**Putative phospholipase B-like 2 (Plbd2), Rattus norvegicus [Q4QQW8]**

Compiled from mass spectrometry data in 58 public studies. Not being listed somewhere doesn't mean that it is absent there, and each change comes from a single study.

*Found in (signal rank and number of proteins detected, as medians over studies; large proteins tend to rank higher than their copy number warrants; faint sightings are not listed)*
NR8383 macrophages — #240 of 1300 (1 study)
urine — #370 of 1900 (1 study)
bone marrow mesenchymal stromal cells — #770 of 7300 (1 study)
atrial cardiomyocytes — #690 of 4400 (1 study)
C6 cells — #520 of 1300 (1 study)
intestinal fluid — #320 of 480 (1 study)
INS-1 832/13 cells — #980 of 3200 (1 study)
PC12 cells — #1100 of 3700 (2 studies, 910 to 1300)
cardiomyocyte-neuron co-culture — #900 of 2500 (1 study)
Sertoli cells — #1200 of 4400 (1 study)
RCS cells — #1100 of 3400 (1 study)
NR8383 cells — #1200 of 3700 (2 studies, 400 to 2000)
cerebrospinal fluid — #690 of 990 (1 study)
astrocytes — #1400 of 3700 (1 study)
cardiac fibroblasts — #1300 of 2800 (1 study)
cortical neurons — #1400 of 3300 (2 studies, 1100 to 1800)
neurointermediate lobe of pituitary — #2300 of 7400 (2 studies, 1700 to 2800)
R28 cells — #1800 of 4200 (1 study)
kidney — #2200 of 6200 (4 studies, 1700 to 2700)
testis — #1500 of 3000 (4 studies, 1400 to 2100)
visual cortex — #1200 of 1900 (1 study)
oligodendrocyte precursor cells — #1800 of 3400 (1 study)
spermatocytes — #2000 of 4300 (1 study)
liver — #1700 of 3000 (4 studies, 1100 to 2800)
trigeminal ganglion — #2200 of 4800 (1 study)
lung — #2300 of 5100 (3 studies, 1700 to 3000)
cardiomyocytes — #2100 of 4200 (2 studies, 1400 to 2900)
spleen — #1700 of 2600 (1 study)
spermatids — #2200 of 4200 (1 study)
lateral septum — #2100 of 3800 (1 study)
ovary — #1600 of 2300 (1 study)
brain — #2300 of 3600 (4 studies, 1800 to 2700)
glomerulus — #3100 of 6200 (1 study)
spinal cord — #3000 of 5500 (4 studies, 1500 to 3800)
hippocampus — #3300 of 6800 (4 studies, 1900 to 3800)
frontal cortex — #3400 of 6700 (1 study)
INS-1E cells — #4100 of 10000 (1 study)
heart — #2700 of 4100 (2 studies, 1100 to 4400)
heart primordium — #3700 of 7200 (1 study)
kidney tubules — #3400 of 5900 (1 study)
submandibular gland — #3200 of 4700 (1 study)
right atrium — #3700 of 5700 (1 study)
INS-1 cells — #3500 of 5000 (1 study)
left atrium — #3800 of 5600 (1 study)
cultured neuronal cells — #4200 of 6300 (1 study)
primitive heart tube — #4500 of 7100 (1 study)

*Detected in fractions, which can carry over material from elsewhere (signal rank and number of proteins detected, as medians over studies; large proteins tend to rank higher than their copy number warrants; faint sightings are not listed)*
L6 myoblasts, membranes — #1800 of 6200 (1 study)
INS-1E cells, membranes — #2500 of 9300 (1 study)

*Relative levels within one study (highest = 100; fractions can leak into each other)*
testis 100, kidney 55, lung 54, skeletal muscle 35
microvascular fragment spheroids 100, angiotumoroids 55, tumor cell spheroids 46
fractions of INS-1E cells: membranes 100, whole 53, nucleus 28, cytoplasm 11

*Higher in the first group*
3 days of differentiation vs undifferentiated myoblasts, in membrane-enriched fraction of rat L6 myoblast cell line differentiated into myotubes: 1.7-fold (n=3)
7-day myotubes vs undifferentiated myoblasts, in membrane-enriched fraction of rat L6 myoblast cell line differentiated into myotubes: 1.6-fold (n=3)
3D spheroid culture vs 2D monolayer culture, in primary cells from DMBA-induced mammary tumours of female Wistar rats, expanded in culture: 1.6-fold (n=5)
Torin1 vs untreated, wild type, in rat RCS chondrosarcoma cells: 1.5-fold (n=4)
Torin1 vs untreated, Fam134a knockout, in rat RCS chondrosarcoma cells: 1.5-fold (n=4)

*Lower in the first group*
angiotumoroid (tumor cells plus microvascular fragments) vs microvascular fragment spheroid, in angiotumoroids of primary rat breast tumor cells co-cultured with adipose-derived microvascular fragments in low-attachment culture vs spheroids of rat adipose-derived microvascular fragments grown in low-attachment culture: 1.8-fold (n=4)

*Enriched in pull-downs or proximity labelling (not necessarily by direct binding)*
UV crosslinking vs no UV, after pacSph labelling, in streptavidin pull-downs of pacSph-labelled sphingolipid-protein complexes from Sgpl1-knockout rat Ins1E cells: 9.7-fold (n=4, technical repeats)

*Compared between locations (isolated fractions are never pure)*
cytoplasm vs total lysate, in Rattus norvegicus INS-1E cells: 7.3-fold lower (n=3)
membrane fraction vs total lysate, in Rattus norvegicus INS-1E cells: 1.5-fold higher (n=3)
nucleus vs total lysate, in Rattus norvegicus INS-1E cells: 1.9-fold lower (n=3)
testis vs liver, both fresh frozen, in Rattus norvegicus: 2.4-fold higher (n=4)
testis vs kidney, in Rattus norvegicus: 1.9-fold higher (n=4)